== selenoh, Selenoprotein H in Danio rerio [A0A8M1PAE4] ==

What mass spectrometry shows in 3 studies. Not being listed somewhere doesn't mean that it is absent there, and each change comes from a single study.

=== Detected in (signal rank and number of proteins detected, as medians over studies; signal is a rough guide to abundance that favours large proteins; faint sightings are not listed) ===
- sperm	#1200 of 4700 (1 study)
- liver	#1400 of 5200 (1 study)
- embryo	#5300 of 7700 (1 study)